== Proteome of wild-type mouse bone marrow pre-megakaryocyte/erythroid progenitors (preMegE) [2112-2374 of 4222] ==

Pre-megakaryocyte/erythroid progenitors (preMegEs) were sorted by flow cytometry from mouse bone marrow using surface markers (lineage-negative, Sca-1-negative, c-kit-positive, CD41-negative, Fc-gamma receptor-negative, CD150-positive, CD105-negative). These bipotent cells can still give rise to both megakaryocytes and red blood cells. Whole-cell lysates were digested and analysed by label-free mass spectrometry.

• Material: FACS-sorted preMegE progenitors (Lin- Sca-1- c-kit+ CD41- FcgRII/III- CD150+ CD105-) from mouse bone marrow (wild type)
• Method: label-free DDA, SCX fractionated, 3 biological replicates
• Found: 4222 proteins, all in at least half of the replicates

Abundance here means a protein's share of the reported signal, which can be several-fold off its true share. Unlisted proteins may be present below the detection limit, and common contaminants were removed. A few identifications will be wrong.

2112. Trmt61a – tRNA (adenine(58)-N(1))-methyltransferase catalytic subunit TRMT61A [Q80XC2]; 41 ppm
2113. Cmss1 – Protein CMSS1 [Q9CZT6]; 41 ppm
2114. Psmb9 – Proteasome subunit beta type-9 [P28076]; 41 ppm
2115. Sephs2 – Selenide, water dikinase 2 [P97364]; 41 ppm
2116. Nrdc – Nardilysin [Q8BHG1]; 41 ppm
2117. Psmg3 – Proteasome assembly chaperone 3 [Q9CZH3]; 41 ppm
2118. Ube2e1 – Ubiquitin-conjugating enzyme E2 E1 [P52482]; 41 ppm
2119. Gyg1 – Glycogenin-1 [Q9R062]; 41 ppm
2120. Stxbp5 – Syntaxin-binding protein 5 [Q8K400]; 41 ppm
2121. Med1 – Mediator of RNA polymerase II transcription subunit 1 [Q925J9]; 41 ppm
2122. Irgm1 – Immunity-related GTPase family M protein 1 [Q60766]; 41 ppm
2123. Wdr46 – WD repeat-containing protein 46 [Q9Z0H1]; 41 ppm
2124. Rpp30 – Ribonuclease P protein subunit p30 [O88796]; 41 ppm
2125. Myl11 – Myosin regulatory light chain 11 [P97457]; 41 ppm
2126. Nop14 – Nucleolar protein 14 [Q8R3N1]; 41 ppm
2127. Ube2v2 – Ubiquitin-conjugating enzyme E2 variant 2 [Q9D2M8]; 41 ppm
2128. Ppwd1 – Peptidylprolyl isomerase domain and WD repeat-containing protein 1 [Q8CEC6]; 41 ppm
2129. Plin3 – Perilipin-3 [Q9DBG5]; 41 ppm
2130. Eef1e1 – Eukaryotic translation elongation factor 1 epsilon-1 [Q9D1M4]; 41 ppm
2131. Pcyt1a – Choline-phosphate cytidylyltransferase A [P49586]; 41 ppm
2132. Rassf2 – Ras association domain-containing protein 2 [Q8BMS9]; 41 ppm
2133. H2ac21 – Histone H2A type 2-B [Q64522]; 40 ppm, detected in 2 of 3
2134. Nufip2 – FMR1-interacting protein NUFIP2 [Q5F2E7]; 40 ppm
2135. Arl3 – ADP-ribosylation factor-like protein 3 [Q9WUL7]; 40 ppm
2136. Otud4 – OTU domain-containing protein 4 [B2RRE7]; 40 ppm
2137. Sfr1 – Swi5-dependent recombination DNA repair protein 1 homolog [Q8BP27]; 40 ppm
2138. Babam2 – BRISC and BRCA1-A complex member 2 [Q8K3W0]; 40 ppm
2139. Timeless – Protein timeless homolog [Q9R1X4]; 40 ppm
2140. Virma – Protein virilizer homolog [A2AIV2]; 40 ppm
2141. Tsg101 – Tumor susceptibility gene 101 protein [Q61187]; 40 ppm
2142. Rpl22l1 – Ribosomal protein eL22-like 1 [Q9D7S7]; 40 ppm
2143. Atad2b – ATPase family, AAA domain containing 2B [E9Q166]; 40 ppm
2144. Clybl – Citramalyl-CoA lyase, mitochondrial [Q8R4N0]; 40 ppm
2145. Srp19 – Signal recognition particle 19 kDa protein [Q9D7A6]; 40 ppm
2146. Mrpl39 – Large ribosomal subunit protein mL39 [Q9JKF7]; 40 ppm
2147. Apmap – Adipocyte plasma membrane-associated protein [Q9D7N9]; 40 ppm
2148. Lamtor2 – Ragulator complex protein LAMTOR2 [Q9JHS3]; 40 ppm
2149. Nhlrc2 – NHL repeat-containing protein 2 [Q8BZW8]; 40 ppm
2150. Casp2 – Caspase-2 [P29594]; 40 ppm
2151. Saal1 – Protein SAAL1 [Q9D2C2]; 40 ppm
2152. Hmgn2 – Non-histone chromosomal protein HMG-17 [P09602]; 40 ppm
2153. Morf4l1 – Mortality factor 4-like protein 1 [P60762]; 40 ppm
2154. Pts – 6-pyruvoyl tetrahydrobiopterin synthase [Q9R1Z7]; 40 ppm
2155. Cnp – 2',3'-cyclic-nucleotide 3'-phosphodiesterase [P16330]; 40 ppm
2156. Tbcb – Tubulin-folding cofactor B [Q9D1E6]; 40 ppm
2157. Apaf1 – Apoptotic protease-activating factor 1 [O88879]; 39 ppm
2158. Chd8 – Chromodomain-helicase-DNA-binding protein 8 [Q09XV5]; 39 ppm
2159. Scamp3 – Secretory carrier-associated membrane protein 3 [O35609]; 39 ppm
2160. Cyb5r3 – NADH-cytochrome b5 reductase 3 [Q9DCN2]; 39 ppm
2161. Tsfm – Elongation factor Ts, mitochondrial [Q9CZR8]; 39 ppm
2162. Pum2 – Pumilio homolog 2 [Q80U58]; 39 ppm
2163. Edc3 – Enhancer of mRNA-decapping protein 3 [Q8K2D3]; 39 ppm
2164. Pdlim5 – PDZ and LIM domain protein 5 [Q8CI51]; 39 ppm
2165. Ndufa13 – NADH dehydrogenase [ubiquinone] 1 alpha subcomplex subunit 13 [Q9ERS2]; 39 ppm
2166. Ndufab1 – Acyl carrier protein, mitochondrial [Q9CR21]; 39 ppm
2167. Rbbp5 – Retinoblastoma-binding protein 5 [Q8BX09]; 39 ppm
2168. Picalm – Phosphatidylinositol-binding clathrin assembly protein [Q7M6Y3]; 39 ppm
2169. Epb41l2 – Band 4.1-like protein 2 [O70318]; 39 ppm
2170. RtcA – RNA 3'-terminal phosphate cyclase [Q9D7H3]; 39 ppm
2171. Bcl7a – B-cell CLL/lymphoma 7 protein family member A [Q9CXE2]; 39 ppm
2172. Rap1gds1 – Rap1 GTPase-GDP dissociation stimulator 1 [E9Q912]; 39 ppm
2173. Mix23 – Protein MIX23 [Q8R3Q6]; 39 ppm
2174. Rab8b – Ras-related protein Rab-8B [P61028]; 39 ppm
2175. Rap2b/Rap2a – Ras-related protein Rap-2b [P61226]; 38 ppm
2176. Gns – N-acetylglucosamine-6-sulfatase [Q8BFR4]; 38 ppm
2177. Ubr5 – E3 ubiquitin-protein ligase UBR5 [Q80TP3]; 38 ppm
2178. Smpd4 – Sphingomyelin phosphodiesterase 4 [Q6ZPR5]; 38 ppm
2179. Ubqln2 – Ubiquilin-2 [Q9QZM0]; 38 ppm
2180. Dbr1 – Lariat debranching enzyme [Q923B1]; 38 ppm
2181. Tomm40 – Mitochondrial import receptor subunit TOM40 homolog [Q9QYA2]; 38 ppm
2182. Cpq – Carboxypeptidase Q [Q9WVJ3]; 38 ppm
2183. Thoc5 – THO complex subunit 5 homolog [Q8BKT7]; 38 ppm
2184. Nedd8 – Ubiquitin-like protein NEDD8 [P29595]; 38 ppm
2185. Slu7 – Pre-mRNA-splicing factor SLU7 [Q8BHJ9]; 38 ppm
2186. Srpra – Signal recognition particle receptor subunit alpha [Q9DBG7]; 38 ppm
2187. Samm50 – Sorting and assembly machinery component 50 homolog [Q8BGH2]; 38 ppm
2188. Ndufb8 – NADH dehydrogenase [ubiquinone] 1 beta subcomplex subunit 8, mitochondrial [Q9D6J5]; 38 ppm
2189. Gnl2 – Nucleolar GTP-binding protein 2 [Q99LH1]; 38 ppm
2190. S100a8 – Protein S100-A8 [P27005]; 38 ppm
2191. Cdca7l – Cell division cycle-associated 7-like protein [Q922M5]; 38 ppm
2192. Paxbp1 – PAX3- and PAX7-binding protein 1 [P58501]; 38 ppm
2193. Gltp – Glycolipid transfer protein [Q9JL62]; 38 ppm
2194. Rock2 – Rho-associated protein kinase 2 [P70336]; 38 ppm
2195. Dcaf13 – DDB1- and CUL4-associated factor 13 [Q6PAC3]; 38 ppm
2196. Ythdf3 – YTH domain-containing family protein 3 [Q8BYK6]; 38 ppm
2197. Gnai3 – Guanine nucleotide-binding protein G(i) subunit alpha-3 [Q9DC51]; 38 ppm
2198. Arhgef7 – Rho guanine nucleotide exchange factor 7 [Q9ES28]; 38 ppm
2199. Mapk9 – Mitogen-activated protein kinase 9 [Q9WTU6]; 37 ppm
2200. Utp3 – Something about silencing protein 10 [Q9JI13]; 37 ppm
2201. Upf2 – Regulator of nonsense transcripts 2 [A2AT37]; 37 ppm
2202. Pde12 – 2',5'-phosphodiesterase 12 [Q3TIU4]; 37 ppm
2203. Ctbp2 – C-terminal-binding protein 2 [P56546]; 37 ppm
2204. Rpe – Ribulose-phosphate 3-epimerase [Q8VEE0]; 37 ppm
2205. Bin1 – Myc box-dependent-interacting protein 1 [O08539]; 37 ppm
2206. Aarsd1 – Alanyl-tRNA editing protein Aarsd1 [Q3THG9]; 37 ppm
2207. Sdcbp – Syntenin-1 [O08992]; 37 ppm
2208. Chaf1a – Chromatin assembly factor 1 subunit A [Q9QWF0]; 37 ppm
2209. Rpf2 – Ribosome production factor 2 homolog [Q9JJ80]; 37 ppm
2210. Akt2 – RAC-beta serine/threonine-protein kinase [Q60823]; 37 ppm
2211. Cstf2t – Cleavage stimulation factor subunit 2 tau variant [Q8C7E9]; 37 ppm
2212. Map2k3 – Dual specificity mitogen-activated protein kinase kinase 3 [O09110]; 37 ppm
2213. Ngly1 – Peptide-N(4)-(N-acetyl-beta-glucosaminyl)asparagine amidase [Q9JI78]; 37 ppm
2214. Dhx38 – Pre-mRNA-splicing factor ATP-dependent RNA helicase PRP16 [Q80X98]; 37 ppm
2215. Nop16 – Nucleolar protein 16 [Q9CPT5]; 37 ppm
2216. Prcp – Lysosomal Pro-X carboxypeptidase [Q7TMR0]; 37 ppm
2217. Top3b – DNA topoisomerase 3-beta-1 [Q9Z321]; 37 ppm
2218. Dhx30 – ATP-dependent RNA helicase DHX30 [Q99PU8]; 37 ppm
2219. Ccm2 – Cerebral cavernous malformations protein 2 homolog [Q8K2Y9]; 37 ppm
2220. Utp4 – U3 small nucleolar RNA-associated protein 4 homolog [Q8R2N2]; 37 ppm
2221. Mccc1 – Methylcrotonoyl-CoA carboxylase subunit alpha, mitochondrial [Q99MR8]; 37 ppm
2222. Sbno1 – Protein strawberry notch homolog 1 [Q689Z5]; 37 ppm
2223. Zeb2 – Zinc finger E-box-binding homeobox 2 [Q9R0G7]; 37 ppm
2224. Methig1 – Methyltransferase hypoxia inducible domain containing 1 [H3BJI7]; 37 ppm
2225. Gtf2e2 – General transcription factor IIE subunit 2 [Q9D902]; 37 ppm
2226. Mrps23 – Small ribosomal subunit protein mS23 [Q8VE22]; 37 ppm
2227. Rrp1 – Ribosomal RNA processing protein 1 homolog A [P56183]; 37 ppm
2228. Nudcd1 – NudC domain-containing protein 1 [Q6PIP5]; 37 ppm
2229. Cox17 – Cytochrome c oxidase copper chaperone [P56394]; 37 ppm, detected in 2 of 3
2230. Cnot3 – CCR4-NOT transcription complex subunit 3 [Q8K0V4]; 37 ppm
2231. Rasal3 – RAS protein activator like-3 [Q8C2K5]; 37 ppm
2232. Mrpl45 – Large ribosomal subunit protein mL45 [Q9D0Q7]; 36 ppm
2233. Wdr18 – WD repeat-containing protein 18 [Q4VBE8]; 36 ppm
2234. Ddx41 – Probable ATP-dependent RNA helicase DDX41 [Q91VN6]; 36 ppm
2235. Arhgap18 – Rho GTPase-activating protein 18 [Q8K0Q5]; 36 ppm
2236. Nxt1 – NTF2-related export protein 1 [Q9QZV9]; 36 ppm
2237. Asf1a – Histone chaperone ASF1A [Q9CQE6]; 36 ppm
2238. Dctpp1 – dCTP pyrophosphatase 1 [Q9QY93]; 36 ppm
2239. Cpsf4 – Cleavage and polyadenylation specificity factor subunit 4 [Q8BQZ5]; 36 ppm
2240. Prkra – Interferon-inducible double-stranded RNA-dependent protein kinase activator A [Q9WTX2]; 36 ppm
2241. Itga2b – Integrin alpha-IIb [Q9QUM0]; 36 ppm
2242. Commd3 – COMM domain-containing protein 3 [Q63829]; 36 ppm
2243. Ehmt1 – Histone-lysine N-methyltransferase EHMT1 [Q5DW34]; 36 ppm
2244. Dffa – DNA fragmentation factor subunit alpha [O54786]; 36 ppm
2245. Yme1l1 – ATP-dependent zinc metalloprotease YME1L1 [O88967]; 36 ppm
2246. Eif2b1 – Translation initiation factor eIF2B subunit alpha [Q99LC8]; 36 ppm
2247. Nek9 – Serine/threonine-protein kinase Nek9 [Q8K1R7]; 36 ppm
2248. Ints12 – Integrator complex subunit 12 [Q9D168]; 36 ppm
2249. Znf830 – Zinc finger protein 830 [Q8R1N0]; 36 ppm
2250. Armc10 – Armadillo repeat-containing protein 10 [Q9D0L7]; 36 ppm
2251. Lrrc40 – Leucine-rich repeat-containing protein 40 [Q9CRC8]; 36 ppm
2252. Gmppb – Mannose-1-phosphate guanylyltransferase catalytic subunit beta [Q8BTZ7]; 36 ppm
2253. Hpcal1 – Hippocalcin-like protein 1 [P62748]; 36 ppm
2254. Ptpn12 – Tyrosine-protein phosphatase non-receptor type 12 [P35831]; 36 ppm
2255. Crlf3 – Cytokine receptor-like factor 3 [Q9Z2L7]; 36 ppm
2256. Mlkl – Mixed lineage kinase domain-like protein [Q9D2Y4]; 36 ppm
2257. Snx12 – Sorting nexin-12 [O70493]; 36 ppm
2258. Ube2g1 – Ubiquitin-conjugating enzyme E2 G1 [P62254]; 36 ppm
2259. Dynlt1 – Dynein light chain Tctex-type 1 [P51807]; 36 ppm
2260. Gse1 – Genetic suppressor element 1 [Q3U3C9]; 36 ppm
2261. Itsn2 – Intersectin-2 [Q9Z0R6]; 36 ppm
2262. Pmpca – Mitochondrial-processing peptidase subunit alpha [Q9DC61]; 36 ppm
2263. Rrp7a – Ribosomal RNA-processing protein 7 homolog A [Q9D1C9]; 36 ppm
2264. Vps33b – Vacuolar protein sorting-associated protein 33B [P59016]; 36 ppm
2265. Dhx8 – ATP-dependent RNA helicase DHX8 [A2A4P0]; 36 ppm
2266. Ciapin1 – Anamorsin [Q8WTY4]; 36 ppm
2267. Exosc1 – Exosome complex component CSL4 [Q9DAA6]; 36 ppm
2268. Man2b1 – Lysosomal alpha-mannosidase [O09159]; 36 ppm
2269. Ankrd17 – Ankyrin repeat domain-containing protein 17 [Q99NH0]; 36 ppm
2270. Dok1 – Docking protein 1 [P97465]; 36 ppm
2271. QNG1 – Queuosine 5'-phosphate N-glycosylase/hydrolase [G3X8U3]; 36 ppm
2272. Trmt1l – tRNA (guanine(27)-N(2))-dimethyltransferase [A2RSY6]; 36 ppm
2273. Gmds – GDP-mannose 4,6 dehydratase [Q8K0C9]; 36 ppm
2274. Mmut – Methylmalonyl-CoA mutase, mitochondrial [P16332]; 35 ppm
2275. Gtf3c4 – General transcription factor 3C polypeptide 4 [Q8BMQ2]; 35 ppm
2276. Wdr75 – WD repeat-containing protein 75 [Q3U821]; 35 ppm
2277. Gak – Cyclin-G-associated kinase [Q99KY4]; 35 ppm
2278. Eif2b5 – Translation initiation factor eIF2B subunit epsilon [Q8CHW4]; 35 ppm
2279. Vps26a – Vacuolar protein sorting-associated protein 26A [P40336]; 35 ppm
2280. Acot9/Acot10 – Acyl-coenzyme A thioesterase 9, mitochondrial [Q9R0X4]; 35 ppm
2281. Serpinb9 – Leukocyte elastase inhibitor [O08797]; 35 ppm
2282. Mrpl41 – Large ribosomal subunit protein mL41 [Q9CQN7]; 35 ppm
2283. Wdr33 – pre-mRNA 3' end processing protein WDR33 [Q8K4P0]; 35 ppm
2284. Nt5c2 – Cytosolic purine 5'-nucleotidase [Q3V1L4]; 35 ppm
2285. Stt3a – Dolichyl-diphosphooligosaccharide--protein glycosyltransferase subunit STT3A [P46978]; 35 ppm
2286. Wipf1 – WAS/WASL-interacting protein family member 1 [Q8K1I7]; 35 ppm
2287. Flot2 – Flotillin-2 [Q60634]; 35 ppm
2288. Grcc10 – Protein C10 [O35127]; 35 ppm
2289. Hsd17b8 – (3R)-3-hydroxyacyl-CoA dehydrogenase [P50171]; 35 ppm
2290. Ppp6r3 – Serine/threonine-protein phosphatase 6 regulatory subunit 3 [Q922D4]; 35 ppm
2291. Krit1 – Krev interaction trapped protein 1 [Q6S5J6]; 35 ppm
2292. Clpp – ATP-dependent Clp protease proteolytic subunit, mitochondrial [O88696]; 35 ppm
2293. Klc1 – Kinesin light chain 1 [O88447]; 35 ppm
2294. Dcaf7 – DDB1- and CUL4-associated factor 7 [P61963]; 35 ppm
2295. Sap30bp – SAP30-binding protein [Q02614]; 35 ppm
2296. Hgs – Hepatocyte growth factor-regulated tyrosine kinase substrate [Q99LI8]; 35 ppm
2297. Dcaf1 – DDB1- and CUL4-associated factor 1 [Q80TR8]; 35 ppm
2298. Ssbp1 – Single-stranded DNA-binding protein, mitochondrial [Q9CYR0]; 35 ppm
2299. Thoc7 – THO complex subunit 7 homolog [Q7TMY4]; 35 ppm
2300. Plbd2 – Putative phospholipase B-like 2 [Q3TCN2]; 35 ppm
2301. Nelfa – Negative elongation factor A [Q8BG30]; 34 ppm
2302. Abraxas2 – BRISC complex subunit Abraxas 2 [Q3TCJ1]; 34 ppm
2303. Adgrg1 – Adhesion G-protein coupled receptor G1 [Q8K209]; 34 ppm
2304. Eipr1 – EARP and GARP complex-interacting protein 1 [Q8K0G5]; 34 ppm
2305. Dnaaf10 – Dynein axonemal assembly factor 10 [Q8BGF3]; 34 ppm
2306. Map1s – Microtubule-associated protein 1S [Q8C052]; 34 ppm
2307. Rsrc1 – Serine/Arginine-related protein 53 [Q9DBU6]; 34 ppm
2308. Grb10 – Growth factor receptor-bound protein 10 [Q60760]; 34 ppm
2309. Tns3 – Tensin-3 [Q5SSZ5]; 34 ppm
2310. Rnf214 – RING finger protein 214 [Q8BFU3]; 34 ppm
2311. Smap1 – Stromal membrane-associated protein 1 [Q91VZ6]; 34 ppm
2312. Rbpj – Recombining binding protein suppressor of hairless [P31266]; 34 ppm
2313. Eif4a2 – Eukaryotic initiation factor 4A-II [P10630]; 34 ppm
2314. Oga – Protein O-GlcNAcase [Q9EQQ9]; 34 ppm
2315. Sec62 – Translocation protein SEC62 [Q8BU14]; 34 ppm
2316. Rai1 – Retinoic acid-induced protein 1 [Q61818]; 34 ppm
2317. Rab3gap2 – Rab3 GTPase-activating protein non-catalytic subunit [Q8BMG7]; 34 ppm
2318. Ufc1 – Ubiquitin-fold modifier-conjugating enzyme 1 [Q9CR09]; 34 ppm
2319. Adar – Double-stranded RNA-specific adenosine deaminase [Q99MU3]; 34 ppm
2320. Wdr4 – tRNA (guanine-N(7)-)-methyltransferase non-catalytic subunit WDR4 [Q9EP82]; 34 ppm
2321. Pip4k2c – Phosphatidylinositol 5-phosphate 4-kinase type-2 gamma [Q91XU3]; 34 ppm
2322. Ttc1 – Tetratricopeptide repeat protein 1 [Q91Z38]; 34 ppm
2323. Nqo2 – Ribosyldihydronicotinamide dehydrogenase [quinone] [Q9JI75]; 34 ppm
2324. Dnaja3 – DnaJ homolog subfamily A member 3, mitochondrial [Q99M87]; 34 ppm
2325. Dnajc3 – DnaJ homolog subfamily C member 3 [Q91YW3]; 34 ppm
2326. Mrpl46 – Large ribosomal subunit protein mL46 [Q9EQI8]; 34 ppm
2327. Czib – CXXC motif containing zinc binding protein [Q8BHG2]; 34 ppm
2328. Ykt6 – Synaptobrevin homolog YKT6 [Q9CQW1]; 34 ppm
2329. Fkbp2 – Peptidyl-prolyl cis-trans isomerase FKBP2 [P45878]; 34 ppm
2330. Ubfd1 – Ubiquitin domain-containing protein UBFD1 [Q78JW9]; 34 ppm
2331. Eif4ebp1 – Eukaryotic translation initiation factor 4E-binding protein 1 [Q60876]; 34 ppm
2332. Nfyc – Nuclear transcription factor Y subunit gamma [P70353]; 34 ppm
2333. Zw10 – Centromere/kinetochore protein zw10 homolog [O54692]; 34 ppm
2334. Wdr36 – WD repeat domain 36 [Q3TA68]; 34 ppm
2335. Tsen34 – tRNA-splicing endonuclease subunit Sen34 [Q8BMZ5]; 34 ppm
2336. Tbcc – Tubulin-specific chaperone C [Q8VCN9]; 34 ppm
2337. Scrib – Protein scribble homolog [Q80U72]; 34 ppm
2338. Dsp – Desmoplakin [E9Q557]; 34 ppm
2339. Gtf3c1 – General transcription factor 3C polypeptide 1 [Q8K284]; 33 ppm
2340. Pcyox1 – Prenylcysteine oxidase 1 [Q9CQF9]; 33 ppm
2341. Lsp1 – Lymphocyte-specific protein 1 [P19973]; 33 ppm
2342. Ndufb3 – NADH dehydrogenase [ubiquinone] 1 beta subcomplex subunit 3 [Q9CQZ6]; 33 ppm
2343. Plekho2 – Pleckstrin homology domain-containing family O member 2 [Q8K124]; 33 ppm
2344. Hddc2 – 5'-deoxynucleotidase HDDC2 [Q3SXD3]; 33 ppm
2345. Snap29 – Synaptosomal-associated protein 29 [Q9ERB0]; 33 ppm
2346. Stk24 – Serine/threonine-protein kinase 24 [Q99KH8]; 33 ppm
2347. Pitpnc1 – Cytoplasmic phosphatidylinositol transfer protein 1 [Q8K4R4]; 33 ppm
2348. Fech – Ferrochelatase, mitochondrial [P22315]; 33 ppm
2349. Trim33 – E3 ubiquitin-protein ligase TRIM33 [Q99PP7]; 33 ppm
2350. Rcl1 – RNA 3'-terminal phosphate cyclase-like protein [Q9JJT0]; 33 ppm
2351. Mrps22 – Small ribosomal subunit protein mS22 [Q9CXW2]; 33 ppm
2352. Fundc2 – FUN14 domain-containing protein 2 [Q9D6K8]; 33 ppm
2353. Snx27 – Sorting nexin-27 [Q3UHD6]; 33 ppm
2354. Hscb – Iron-sulfur cluster co-chaperone protein HscB [Q8K3A0]; 33 ppm
2355. Smarcal1 – SWI/SNF-related matrix-associated actin-dependent regulator of chromatin subfamily A-like protein 1 [Q8BJL0]; 33 ppm
2356. Nup160 – Nuclear pore complex protein Nup160 [Q9Z0W3]; 33 ppm
2357. Ndc1 – Nucleoporin NDC1 [Q8VCB1]; 33 ppm
2358. Aldh6a1 – Methylmalonate-semialdehyde/malonate-semialdehyde dehydrogenase [acylating], mitochondrial [Q9EQ20]; 33 ppm
2359. Tma16 – Translation machinery-associated protein 16 [Q9CR02]; 33 ppm
2360. Lrpap1 – Alpha-2-macroglobulin receptor-associated protein [P55302]; 33 ppm
2361. Pepd – Xaa-Pro dipeptidase [Q11136]; 33 ppm
2362. Impa2 – Inositol monophosphatase 2 [Q91UZ5]; 33 ppm
2363. Imp3 – U3 small nucleolar ribonucleoprotein protein IMP3 [Q921Y2]; 32 ppm, detected in 2 of 3
2364. Incenp – Inner centromere protein [Q9WU62]; 32 ppm
2365. Agfg1 – Arf-GAP domain and FG repeat-containing protein 1 [Q8K2K6]; 32 ppm
2366. Nmi – N-myc-interactor [O35309]; 32 ppm
2367. Daxx – Death domain-associated protein 6 [O35613]; 32 ppm
2368. Casp6 – Caspase-6 [O08738]; 32 ppm
2369. Aamp – Angio-associated migratory cell protein [Q3TJ22]; 32 ppm
2370. Aaas – Aladin [P58742]; 32 ppm
2371. Ctsc – Dipeptidyl peptidase 1 [P97821]; 32 ppm
2372. Vps26b – Vacuolar protein sorting-associated protein 26B [Q8C0E2]; 32 ppm
2373. Q6PIU9 – Uncharacterized protein FLJ45252 homolog; 32 ppm
2374. Stim1 – Stromal interaction molecule 1 [P70302]; 32 ppm